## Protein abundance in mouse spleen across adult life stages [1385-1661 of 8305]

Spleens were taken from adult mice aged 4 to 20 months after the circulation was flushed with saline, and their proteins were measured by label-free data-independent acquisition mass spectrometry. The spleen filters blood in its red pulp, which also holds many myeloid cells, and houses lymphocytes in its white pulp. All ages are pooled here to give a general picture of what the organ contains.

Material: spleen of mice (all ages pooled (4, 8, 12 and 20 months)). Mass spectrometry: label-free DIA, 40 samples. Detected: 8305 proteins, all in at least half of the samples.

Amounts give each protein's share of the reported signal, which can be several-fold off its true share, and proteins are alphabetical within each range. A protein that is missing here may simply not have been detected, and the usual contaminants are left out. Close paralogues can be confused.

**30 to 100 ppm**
{"Symbol": "Abcb6", "Description": "ATP-binding cassette sub-family B member 6"}
{"Symbol": "Abcf1", "Description": "ATP-binding cassette sub-family F member 1"}
{"Symbol": "Abi1", "Description": "Abl interactor 1"}
{"Symbol": "Acadvl", "Description": "Very long-chain specific acyl-CoA dehydrogenase, mitochondrial"}
{"Symbol": "Aco1", "Description": "Cytoplasmic aconitate hydratase"}
{"Symbol": "Acot7", "Description": "Cytosolic acyl coenzyme A thioester hydrolase"}
{"Symbol": "Acot9", "Description": "Acyl-coenzyme A thioesterase 9, mitochondrial"}
{"Symbol": "Acyp1", "Description": "Acylphosphatase-1"}
{"Symbol": "Adam10", "Description": "Disintegrin and metalloproteinase domain-containing protein 10"}
{"Symbol": "Add3", "Description": "Gamma-adducin"}
{"Symbol": "Adgre5", "Description": "Adhesion G protein-coupled receptor E5"}
{"Symbol": "Adss2", "Description": "Adenylosuccinate synthetase isozyme 2"}
{"Symbol": "Ak1", "Description": "Adenylate kinase isoenzyme 1"}
{"Symbol": "Aldh4a1", "Description": "Delta-1-pyrroline-5-carboxylate dehydrogenase, mitochondrial"}
{"Symbol": "Alg5", "Description": "Dolichyl-phosphate beta-glucosyltransferase"}
{"Symbol": "Ap1m1", "Description": "AP-1 complex subunit mu-1"}
{"Symbol": "Apip", "Description": "Methylthioribulose-1-phosphate dehydratase"}
{"Symbol": "Apoe", "Description": "Apolipoprotein E"}
{"Symbol": "Apoh", "Description": "Beta-2-glycoprotein 1"}
{"Symbol": "Arhgap9", "Description": "ArhGAP9"}
{"Symbol": "Arrb1", "Description": "Beta-arrestin-1"}
{"Symbol": "Asrgl1", "Description": "Isoaspartyl peptidase/L-asparaginase"}
{"Symbol": "Atg3", "Description": "Ubiquitin-like-conjugating enzyme ATG3"}
{"Symbol": "Atl3", "Description": "Atlastin-3"}
{"Symbol": "Bcap31", "Description": "B-cell receptor-associated protein 31"}
{"Symbol": "Bola2", "Description": "BolA-like protein 2"}
{"Symbol": "Brk1", "Description": "Protein BRICK1"}
{"Symbol": "Carhsp1", "Description": "Calcium-regulated heat stable protein 1"}
{"Symbol": "Casp1", "Description": "Caspase-1"}
{"Symbol": "Casp3", "Description": "Caspase-3"}
{"Symbol": "Cavin1", "Description": "Caveolae-associated protein 1"}
{"Symbol": "Cbfb", "Description": "Core-binding factor subunit beta"}
{"Symbol": "Cbx3", "Description": "Chromobox protein homolog 3"}
{"Symbol": "Ccar1", "Description": "Cell division cycle and apoptosis regulator protein 1"}
{"Symbol": "Ccar2", "Description": "Cell cycle and apoptosis regulator protein 2"}
{"Symbol": "Cd177", "Description": "CD177 antigen"}
{"Symbol": "Cd180", "Description": "CD180 antigen"}
{"Symbol": "Cd82", "Description": "CD82 antigen"}
{"Symbol": "Cdk5rap2", "Description": "CDK5 regulatory subunit-associated protein 2"}
{"Symbol": "Cdv3", "Description": "Protein CDV3"}
{"Symbol": "Cept1", "Description": "Choline/ethanolaminephosphotransferase 1"}
{"Symbol": "Ces3a", "Description": "Carboxylesterase 3A"}
{"Symbol": "Chchd3", "Description": "MICOS complex subunit Mic19"}
{"Symbol": "Chmp1b1", "Description": "Charged multivesicular body protein 1B1"}
{"Symbol": "Cisd2", "Description": "CDGSH iron-sulfur domain-containing protein 2"}
{"Symbol": "Ckap4", "Description": "Cytoskeleton-associated protein 4"}
{"Symbol": "Clic5", "Description": "Chloride intracellular channel protein 5"}
{"Symbol": "Clint1", "Description": "Clathrin interactor 1"}
{"Symbol": "Cmas", "Description": "N-acylneuraminate cytidylyltransferase"}
{"Symbol": "Cmpk2", "Description": "UMP-CMP kinase 2, mitochondrial"}
{"Symbol": "Copg1", "Description": "Coatomer subunit gamma-1"}
{"Symbol": "Cops8", "Description": "COP9 signalosome complex subunit 8"}
{"Symbol": "Cox6a1", "Description": "Cytochrome c oxidase subunit 6A1, mitochondrial"}
{"Symbol": "Cpq", "Description": "Carboxypeptidase Q"}
{"Symbol": "Crlf3", "Description": "Cytokine receptor-like factor 3"}
{"Symbol": "Cryl1", "Description": "Lambda-crystallin homolog"}
{"Symbol": "Cul3", "Description": "Cullin-3"}
{"Symbol": "Ddi2", "Description": "Protein DDI1 homolog 2"}
{"Symbol": "Ddx46", "Description": "Probable ATP-dependent RNA helicase DDX46"}
{"Symbol": "Decr1", "Description": "2,4-dienoyl-CoA reductase [(3E)-enoyl-CoA-producing], mitochondrial"}
{"Symbol": "Derl1", "Description": "Derlin-1"}
{"Symbol": "Dhfr", "Description": "Dihydrofolate reductase"}
{"Symbol": "Dhrs1", "Description": "Dehydrogenase/reductase SDR family member 1"}
{"Symbol": "Dnajb4", "Description": "DnaJ homolog subfamily B member 4"}
{"Symbol": "Dnajc9", "Description": "DnaJ homolog subfamily C member 9"}
{"Symbol": "Dnase2", "Description": "Deoxyribonuclease-2-alpha"}
{"Symbol": "Dnm1l", "Description": "Dynamin-1-like protein"}
{"Symbol": "Dock10", "Description": "Dedicator of cytokinesis protein 10"}
{"Symbol": "Dock8", "Description": "Dedicator of cytokinesis protein 8"}
{"Symbol": "Dync1i2", "Description": "Cytoplasmic dynein 1 intermediate chain 2"}
{"Symbol": "Eef2k", "Description": "Eukaryotic elongation factor 2 kinase"}
{"Symbol": "Ehmt2", "Description": "Histone-lysine N-methyltransferase EHMT2"}
{"Symbol": "Eif1ax", "Description": "Eukaryotic translation initiation factor 1A, X-chromosomal"}
{"Symbol": "Eif2a", "Description": "Eukaryotic translation initiation factor 2A"}
{"Symbol": "Eif3g", "Description": "Eukaryotic translation initiation factor 3 subunit G"}
{"Symbol": "Eif3h", "Description": "Eukaryotic translation initiation factor 3 subunit H"}
{"Symbol": "Eif3j1/Eif3j2", "Description": "Eukaryotic translation initiation factor 3 subunit J-A"}
{"Symbol": "Eif3m", "Description": "Eukaryotic translation initiation factor 3 subunit M"}
{"Symbol": "Eif4g1", "Description": "Eukaryotic translation initiation factor 4 gamma 1"}
{"Symbol": "Eif5b", "Description": "Eukaryotic translation initiation factor 5B"}
{"Symbol": "Eml2", "Description": "Echinoderm microtubule-associated protein-like 2"}
{"Symbol": "Erlin2", "Description": "Erlin-2"}
{"Symbol": "Etfdh", "Description": "Electron transfer flavoprotein-ubiquinone oxidoreductase, mitochondrial"}
{"Symbol": "Evl", "Description": "Ena/VASP-like protein"}
{"Symbol": "Farsb", "Description": "Phenylalanine--tRNA ligase beta subunit"}
{"Symbol": "Fasn", "Description": "Fatty acid synthase"}
{"Symbol": "Fbln5", "Description": "Fibulin-5"}
{"Symbol": "Fdxr", "Description": "NADPH:adrenodoxin oxidoreductase, mitochondrial"}
{"Symbol": "Fermt2", "Description": "Fermitin family homolog 2"}
{"Symbol": "Fhod1", "Description": "FH1/FH2 domain-containing protein 1"}
{"Symbol": "Flnb", "Description": "Filamin-B"}
{"Symbol": "Fnbp1", "Description": "Formin-binding protein 1"}
{"Symbol": "Gabarapl2", "Description": "Gamma-aminobutyric acid receptor-associated protein-like 2"}
{"Symbol": "Gars1", "Description": "Glycine--tRNA ligase"}
{"Symbol": "Gbp2", "Description": "Guanylate-binding protein 2"}
{"Symbol": "Gbp3", "Description": "Guanylate-binding protein 3"}
{"Symbol": "Gimap1", "Description": "GTPase IMAP family member 1"}
{"Symbol": "Gimap7", "Description": "GTPase, IMAP family member 7"}
{"Symbol": "Glrx5", "Description": "Glutaredoxin-related protein 5, mitochondrial"}
{"Symbol": "Gmpr2", "Description": "GMP reductase 2"}
{"Symbol": "Gmps", "Description": "GMP synthase [glutamine-hydrolyzing]"}
{"Symbol": "Gnaq", "Description": "Guanine nucleotide-binding protein G(q) subunit alpha"}
{"Symbol": "Gnas", "Description": "Guanine nucleotide-binding protein G(s) subunit alpha isoforms short"}
{"Symbol": "Gns", "Description": "N-acetylglucosamine-6-sulfatase"}
{"Symbol": "Gp1ba", "Description": "Platelet glycoprotein Ib alpha chain"}
{"Symbol": "Gpd2", "Description": "Glycerol-3-phosphate dehydrogenase, mitochondrial"}
{"Symbol": "Gpx3", "Description": "Glutathione peroxidase 3"}
{"Symbol": "Grk2", "Description": "Beta-adrenergic receptor kinase 1"}
{"Symbol": "Grpel1", "Description": "GrpE protein homolog 1, mitochondrial"}
{"Symbol": "Gsdmd", "Description": "Gasdermin-D"}
{"Symbol": "Gtpbp1", "Description": "GTP-binding protein 1"}
{"Symbol": "Gusb", "Description": "Beta-glucuronidase"}
{"Symbol": "H1-0", "Description": "Histone H1.0"}
{"Symbol": "H1-3", "Description": "Histone H1.3"}
{"Symbol": "Hagh", "Description": "Hydroxyacylglutathione hydrolase, mitochondrial"}
{"Symbol": "Hbb-y", "Description": "Hemoglobin subunit epsilon-Y2"}
{"Symbol": "Hmga1", "Description": "High mobility group protein HMG-I/HMG-Y"}
{"Symbol": "Hp", "Description": "Haptoglobin"}
{"Symbol": "Hsd17b11", "Description": "Estradiol 17-beta-dehydrogenase 11"}
{"Symbol": "Hspa4l", "Description": "Heat shock 70 kDa protein 4L"}
{"Symbol": "Hsph1", "Description": "Heat shock protein 105 kDa"}
{"Symbol": "Iah1", "Description": "Isoamyl acetate-hydrolyzing esterase 1 homolog"}
{"Symbol": "Icam1", "Description": "Intercellular adhesion molecule 1"}
{"Symbol": "Ide", "Description": "Insulin-degrading enzyme"}
{"Symbol": "Idh3b", "Description": "Isocitrate dehydrogenase"}
{"Symbol": "Ifi204", "Description": "Interferon-activable protein 204"}
{"Symbol": "Ifi205a", "Description": "Interferon-activable protein 205-A"}
{"Symbol": "Ifi35", "Description": "Interferon-induced 35 kDa protein homolog"}
{"Symbol": "Igkv10-95", "Description": "Immunoglobulin kappa variable 10-95"}
{"Symbol": "Igkv17-121", "Description": "Immunoglobulin kappa variable 17-127"}
{"Symbol": "Igkv3-2", "Description": "Immunoglobulin kappa variable 3-2"}
{"Symbol": "Igkv4-70", "Description": "Immunoglobulin kappa chain variable 4-70"}
{"Symbol": "Igkv6-15", "Description": "Immunoglobulin kappa variable 6-15"}
{"Symbol": "Isoc2a", "Description": "Isochorismatase domain-containing protein 2A"}
{"Symbol": "Itga1", "Description": "Integrin alpha-1"}
{"Symbol": "Itgad", "Description": "Integrin alpha-D"}
{"Symbol": "Itgal", "Description": "Integrin alpha-L"}
{"Symbol": "Itpa", "Description": "Inosine triphosphate pyrophosphatase"}
{"Symbol": "Kif4", "Description": "Chromosome-associated kinesin KIF4"}
{"Symbol": "Kif5b", "Description": "Kinesin-1 heavy chain"}
{"Symbol": "Lamtor3", "Description": "Ragulator complex protein LAMTOR3"}
{"Symbol": "Lamtor5", "Description": "Ragulator complex protein LAMTOR5"}
{"Symbol": "Larp1", "Description": "La-related protein 1"}
{"Symbol": "Lcp2", "Description": "Lymphocyte cytosolic protein 2"}
{"Symbol": "Letm1", "Description": "Mitochondrial proton/calcium exchanger protein"}
{"Symbol": "Limd2", "Description": "LIM domain-containing protein 2"}
{"Symbol": "Lnpep", "Description": "Leucyl-cystinyl aminopeptidase"}
{"Symbol": "Lrrc47", "Description": "Leucine-rich repeat-containing protein 47"}
{"Symbol": "Man2b1", "Description": "Lysosomal alpha-mannosidase"}
{"Symbol": "Marcksl1", "Description": "MARCKS-related protein"}
{"Symbol": "Mcm3", "Description": "DNA replication licensing factor MCM3"}
{"Symbol": "Mecp2", "Description": "Methyl-CpG-binding protein 2"}
{"Symbol": "Metap2", "Description": "Methionine aminopeptidase 2"}
{"Symbol": "Mical1", "Description": "[F-actin]-monooxygenase MICAL1"}
{"Symbol": "Mndal", "Description": "Myeloid cell nuclear differentiation antigen-like protein"}
{"Symbol": "Mob1b/Mob1a", "Description": "MOB kinase activator 1B"}
{"Symbol": "Mogs", "Description": "Mannosyl-oligosaccharide glucosidase"}
{"Symbol": "Mrpl12", "Description": "Large ribosomal subunit protein bL12m"}
{"Symbol": "Msra", "Description": "Mitochondrial peptide methionine sulfoxide reductase"}
{"Symbol": "Mtatp8", "Description": "ATP synthase F(0) complex subunit 8"}
{"Symbol": "Myadm", "Description": "Myeloid-associated differentiation marker"}
{"Symbol": "Myl3", "Description": "Myosin light chain 3"}
{"Symbol": "Nceh1", "Description": "Neutral cholesterol ester hydrolase 1"}
{"Symbol": "Ncf2", "Description": "Neutrophil cytosol factor 2"}
{"Symbol": "Nck1", "Description": "SH2/SH3 adapter protein Nck1"}
{"Symbol": "Nckap1l", "Description": "Nck-associated protein 1-like"}
{"Symbol": "Ndrg1", "Description": "Protein NDRG1"}
{"Symbol": "Ndufa10", "Description": "NADH dehydrogenase [ubiquinone] 1 alpha subcomplex subunit 10, mitochondrial"}
{"Symbol": "Ndufa12", "Description": "NADH dehydrogenase [ubiquinone] 1 alpha subcomplex subunit 12"}
{"Symbol": "Ndufa5", "Description": "NADH dehydrogenase [ubiquinone] 1 alpha subcomplex subunit 5"}
{"Symbol": "Ndufa7", "Description": "NADH dehydrogenase [ubiquinone] 1 alpha subcomplex subunit 7"}
{"Symbol": "Ndufa8", "Description": "NADH dehydrogenase [ubiquinone] 1 alpha subcomplex subunit 8"}
{"Symbol": "Ndufb1", "Description": "NADH dehydrogenase [ubiquinone] 1 beta subcomplex subunit 1"}
{"Symbol": "Ndufb3", "Description": "NADH dehydrogenase [ubiquinone] 1 beta subcomplex subunit 3"}
{"Symbol": "Ndufb5", "Description": "NADH dehydrogenase [ubiquinone] 1 beta subcomplex subunit 5, mitochondrial"}
{"Symbol": "Ndufb6", "Description": "NADH dehydrogenase [ubiquinone] 1 beta subcomplex subunit 6"}
{"Symbol": "Ndufb8", "Description": "NADH dehydrogenase [ubiquinone] 1 beta subcomplex subunit 8, mitochondrial"}
{"Symbol": "Ndufb9", "Description": "NADH dehydrogenase [ubiquinone] 1 beta subcomplex subunit 9"}
{"Symbol": "Ndufs7", "Description": "NADH dehydrogenase [ubiquinone] iron-sulfur protein 7, mitochondrial"}
{"Symbol": "Niban1", "Description": "Protein Niban 1"}
{"Symbol": "Nmral1", "Description": "NmrA-like family domain-containing protein 1"}
{"Symbol": "Nmt1", "Description": "Glycylpeptide N-tetradecanoyltransferase 1"}
{"Symbol": "Nol10", "Description": "Nucleolar protein 10"}
{"Symbol": "Nolc1", "Description": "Nucleolar and coiled-body phosphoprotein 1"}
{"Symbol": "Nucb1", "Description": "Nucleobindin-1"}
{"Symbol": "Nup210", "Description": "Nuclear pore membrane glycoprotein 210"}
{"Symbol": "Nup85", "Description": "Nuclear pore complex protein Nup85"}
{"Symbol": "Pals2", "Description": "Protein PALS2"}
{"Symbol": "Pcca", "Description": "Propionyl-CoA carboxylase alpha chain, mitochondrial"}
{"Symbol": "Pcyox1", "Description": "Prenylcysteine oxidase 1"}
{"Symbol": "Pdlim2", "Description": "PDZ and LIM domain protein 2"}
{"Symbol": "Pea15", "Description": "Astrocytic phosphoprotein PEA-15"}
{"Symbol": "Pfdn1", "Description": "Prefoldin subunit 1"}
{"Symbol": "Pfdn2", "Description": "Prefoldin subunit 2"}
{"Symbol": "Pnpo", "Description": "Pyridoxine-5'-phosphate oxidase"}
{"Symbol": "Ppih", "Description": "Peptidyl-prolyl cis-trans isomerase H"}
{"Symbol": "Ppm1b", "Description": "Protein phosphatase 1B"}
{"Symbol": "Ppm1g", "Description": "Protein phosphatase 1G"}
{"Symbol": "Ppp1r7", "Description": "Protein phosphatase 1 regulatory subunit 7"}
{"Symbol": "Pqbp1", "Description": "Polyglutamine-binding protein 1"}
{"Symbol": "Prcp", "Description": "Lysosomal Pro-X carboxypeptidase"}
{"Symbol": "Prpf31", "Description": "U4/U6 small nuclear ribonucleoprotein Prp31"}
{"Symbol": "Prpsap2", "Description": "Phosphoribosyl pyrophosphate synthase-associated protein 2"}
{"Symbol": "Puf60", "Description": "Poly(U)-binding-splicing factor PUF60"}
{"Symbol": "Purb", "Description": "Transcriptional regulator protein Pur-beta"}
{"Symbol": "Pygl", "Description": "Glycogen phosphorylase, liver form"}
{"Symbol": "Pygm", "Description": "Glycogen phosphorylase, muscle form"}
{"Symbol": "Rab21", "Description": "Ras-related protein Rab-21"}
{"Symbol": "Rab32", "Description": "Ras-related protein Rab-32"}
{"Symbol": "Raver1", "Description": "Ribonucleoprotein PTB-binding 1"}
{"Symbol": "Rbbp9", "Description": "Serine hydrolase RBBP9"}
{"Symbol": "Rcsd1", "Description": "CapZ-interacting protein"}
{"Symbol": "Rela", "Description": "Transcription factor p65"}
{"Symbol": "Rgs10", "Description": "Regulator of G-protein signaling 10"}
{"Symbol": "Rmdn3", "Description": "Regulator of microtubule dynamics protein 3"}
{"Symbol": "Rnps1", "Description": "RNA-binding protein with serine-rich domain 1"}
{"Symbol": "Rpa2", "Description": "Replication protein A 32 kDa subunit"}
{"Symbol": "Rps27l", "Description": "Small ribosomal subunit protein eS27-like"}
{"Symbol": "Rras2", "Description": "Ras-related protein R-Ras2"}
{"Symbol": "Rrm1", "Description": "Ribonucleoside-diphosphate reductase large subunit"}
{"Symbol": "RTRAF", "Description": "RNA transcription, translation and transport factor protein"}
{"Symbol": "Sacm1l", "Description": "Phosphatidylinositol-3-phosphatase SAC1"}
{"Symbol": "Sbds", "Description": "Ribosome maturation protein SBDS"}
{"Symbol": "Scrn3", "Description": "Secernin-3"}
{"Symbol": "Sec11c", "Description": "Signal peptidase complex catalytic subunit SEC11C"}
{"Symbol": "Sec31a", "Description": "Protein transport protein Sec31A"}
{"Symbol": "Sec62", "Description": "Translocation protein SEC62"}
{"Symbol": "Selenoh", "Description": "Selenoprotein H"}
{"Symbol": "Septin1", "Description": "Septin-1"}
{"Symbol": "Septin8", "Description": "Septin-8"}
{"Symbol": "Sf3b6", "Description": "Splicing factor 3B subunit 6"}
{"Symbol": "Sh3bp1", "Description": "SH3 domain-binding protein 1"}
{"Symbol": "Sh3kbp1", "Description": "SH3 domain-containing kinase-binding protein 1"}
{"Symbol": "Slc12a2", "Description": "Solute carrier family 12 member 2"}
{"Symbol": "Slc16a1", "Description": "Monocarboxylate transporter 1"}
{"Symbol": "Slc2a3", "Description": "Solute carrier family 2, facilitated glucose transporter member 3"}
{"Symbol": "Smc3", "Description": "Structural maintenance of chromosomes protein 3"}
{"Symbol": "Smu1", "Description": "WD40 repeat-containing protein SMU1"}
{"Symbol": "Snx12", "Description": "Sorting nexin-12"}
{"Symbol": "Snx9", "Description": "Sorting nexin-9"}
{"Symbol": "Srp14", "Description": "Signal recognition particle 14 kDa protein"}
{"Symbol": "Srp54", "Description": "Signal recognition particle subunit SRP54"}
{"Symbol": "Ssr3", "Description": "Translocon-associated protein subunit gamma"}
{"Symbol": "Stim1", "Description": "Stromal interaction molecule 1"}
{"Symbol": "Sting1", "Description": "Stimulator of interferon genes protein"}
{"Symbol": "Stk24", "Description": "Serine/threonine-protein kinase 24"}
{"Symbol": "Stmn2", "Description": "Stathmin-2"}
{"Symbol": "Stoml2", "Description": "Stomatin-like protein 2, mitochondrial"}
{"Symbol": "Suclg2", "Description": "Succinate--CoA ligase [GDP-forming] subunit beta, mitochondrial"}
{"Symbol": "Sugt1", "Description": "Protein SGT1 homolog"}
{"Symbol": "Supt4h1a/Supt4h1b", "Description": "Transcription elongation factor SPT4-A"}
{"Symbol": "Sypl1", "Description": "Synaptophysin-like protein 1"}
{"Symbol": "Tbc1d15", "Description": "TBC1 domain family member 15"}
{"Symbol": "Tcerg1", "Description": "Transcription elongation regulator 1"}
{"Symbol": "Tfam", "Description": "Transcription factor A, mitochondrial"}
{"Symbol": "Tmem43", "Description": "Transmembrane protein 43"}
{"Symbol": "Tmx3", "Description": "Protein disulfide-isomerase TMX3"}
{"Symbol": "Tollip", "Description": "Toll-interacting protein"}
{"Symbol": "Tomm34", "Description": "Mitochondrial import receptor subunit TOM34"}
{"Symbol": "Tra2a", "Description": "Transformer-2 protein homolog alpha"}
{"Symbol": "Tram1", "Description": "Translocating chain-associated membrane protein 1"}
{"Symbol": "Trappc3", "Description": "Trafficking protein particle complex subunit 3"}
{"Symbol": "Ttn", "Description": "Titin"}
{"Symbol": "Txnrd2", "Description": "Thioredoxin reductase 2, mitochondrial"}
{"Symbol": "Ubxn2b", "Description": "UBX domain-containing protein 2B"}
{"Symbol": "Uso1", "Description": "General vesicular transport factor p115"}
{"Symbol": "Vps29", "Description": "Vacuolar protein sorting-associated protein 29"}
{"Symbol": "Vps4b", "Description": "Vacuolar protein sorting-associated protein 4B"}
{"Symbol": "Vta1", "Description": "Vacuolar protein sorting-associated protein VTA1 homolog"}
{"Symbol": "Was", "Description": "Actin nucleation-promoting factor WAS"}
{"Symbol": "Wasf2", "Description": "Actin-binding protein WASF2"}
{"Symbol": "Wdr5", "Description": "WD repeat-containing protein 5"}
{"Symbol": "Wipf1", "Description": "WAS/WASL-interacting protein family member 1"}
{"Symbol": "Xpnpep1", "Description": "Xaa-Pro aminopeptidase 1"}
{"Symbol": "Xrn2", "Description": "5'-3' exoribonuclease 2"}
{"Symbol": "Yars", "Description": "Tyrosine--tRNA ligase"}
{"Symbol": "Zgpat", "Description": "Zinc finger CCCH-type with G patch domain-containing protein"}